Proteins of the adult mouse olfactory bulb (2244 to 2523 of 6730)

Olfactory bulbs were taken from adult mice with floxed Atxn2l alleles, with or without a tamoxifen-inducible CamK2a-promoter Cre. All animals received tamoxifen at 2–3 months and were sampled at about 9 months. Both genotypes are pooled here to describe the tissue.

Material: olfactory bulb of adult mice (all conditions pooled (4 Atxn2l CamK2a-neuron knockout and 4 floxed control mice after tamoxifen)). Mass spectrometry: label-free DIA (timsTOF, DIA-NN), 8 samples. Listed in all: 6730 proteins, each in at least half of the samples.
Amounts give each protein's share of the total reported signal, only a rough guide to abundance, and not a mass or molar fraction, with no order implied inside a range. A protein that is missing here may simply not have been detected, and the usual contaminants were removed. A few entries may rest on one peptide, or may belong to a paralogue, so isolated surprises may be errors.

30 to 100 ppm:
- ABCB6
- ABCE1
- ABLIM1
- ABLIM3
- ACADS
- ACBD3
- ACOT11
- ACSF2
- ACSM4
- ADCY9
- ADNP
- AIDA
- AK2
- AKR1E2
- ANXA3
- AP1S1
- AP3S1
- APRT
- ARF3
- ARHGAP32
- ARHGAP5
- ARHGEF12
- ARHGEF2
- ARHGEF9
- ARID1A
- ARVCF
- ATG16L1
- ATRN
- ATRX
- ATXN2L
- BAG5
- BBS1
- BCL2L13
- BORCS5
- BUD31
- C11orf68
- CACNA1E
- CACNA2D3
- CAMSAP1
- CAMSAP3
- CASQ2
- CAT
- CCDC47
- CCDC93
- CDC34
- CDC42BPB
- CDK18
- CFAP36
- CHAMP1
- CHMP5
- CHMP7
- CHN2
- CLDN11
- CNN1
- CNOT1
- CNTN4
- CNTNAP4
- COA3
- COPG2
- CPEB2
- CPNE5
- CRYZ
- CSTF3
- CTR9
- CUL4A
- DAAM1
- DAG1
- DCAF7
- DGKG
- DHDH
- DHRS1
- DHRS4
- DMXL1
- DNAJA3
- DOC2A
- DOCK7
- DRG1
- DYNC2H1
- ECPAS
- EDC3
- EDNRB
- EEF1AKMT1
- EIF3F
- EIF3M
- EIF4EBP2
- ELAC2
- EXOC3
- Fam107b Protein FAM107B isoform X1 from Dipodomys ordii
- FAM171A1 Protein FAM171A1 isoform X2 from Camelus bactrianus
- FAM3C
- FAM98A
- FBXO22
- FGA
- FGB
- FIBP
- FN1
- FNBP1L
- GBE1
- GFUS
- GLS2
- GLT1D1
- GMDS
- GNAI3
- GOLGA1
- GOLPH3
- GPR37L1
- GRK2
- GRM2
- GSPT1
- GSTM2
- GUCY1A2
- H1-4
- HACD3
- HCCS
- HCN1
- HDAC1
- HECTD4
- HERC4
- HEXB
- HIP1R
- HMGCS2
- HNRNPH2
- HOMER2
- HTRA1
- HTT
- IARS2
- ICAM5
- IGFBP5
- IK
- ILK
- ISCA2
- ITGAV
- KATNAL1
- KCMF1
- KIF5A
- KIFBP
- KTN1
- LAMP1
- LARP1
- LARS2
- LIN7B
- LNPK
- LSM8
- LYPLA1
- LYRM9
- LZTFL1
- MAEA
- MAGI2
- MAP1S
- MAP9
- MCRIP1
- METAP1
- METTL7A
- MON2
- MPP3
- MRPL39
- MRPL48
- MTA1
- MTA2
- MTHFD1L
- MTMR7
- NAMPT
- NAV1
- NECAB1
- NISCH
- NMT2
- NPL
- NRXN2
- NT5DC3
- NUMA1
- NUMB
- OSBP2
- OSBPL9
- P4HA1
- PCIF1
- PDE4D
- PDK1
- PGRMC2
- PHF6
- PIP4P2
- PITPNC1
- PITPNM3
- PLCB4
- PLCH1
- PLCH2
- PLCL2
- PLPPR3
- PMM1
- PMPCA
- PPIG
- PPIL1
- PPM1F
- PPP1R14B
- PPP3CC
- PRKRA
- PRMT8
- PRPF4
- PSME3
- PTK2
- PTPRD
- PTPRF
- RAB39B
- RAB3GAP2
- RALGAPA1
- RASA1
- RASAL2
- RGS10
- RHOC
- RNF2
- ROBO1
- RPRD1A
- RPRD2
- RTCA
- RWDD1
- SART1
- SCCPDH
- SCN9A
- SDHAF4
- SDHD
- SEC14L1
- SEC62
- SEMA7A
- SF3B6
- SH3KBP1
- SHISA7
- SLC25A16
- SLC25A46
- SLC8A3
- SMAD4
- SMCHD1
- SNF8
- SNRPB2
- SNX18
- SNX3
- SPART
- SPON1
- SRC
- SRSF9
- SSRP1
- STARD10
- STK38L
- STRN4
- STX3
- STXBP3
- SUGP2
- SYN3
- SYT5
- TAGLN2
- TBCK
- TH
- TIMM50
- TIMP2
- TMCO1
- TMED4
- TMEM11
- TMEM9B
- TNK2
- TPM4
- TRAPPC3
- TRAPPC6B
- TRAPPC9
- TRMT5
- TSC22D3
- TSN
- TTLL12
- TUBA8
- TUSC3
- UBE2B
- UBXN6
- UGGT1
- UPF3B
- UPRT
- USP4
- VCPIP1
- VPS53
- WASF3
- ZC3H4
- ZDHHC5
- ZNF638
- ZZEF1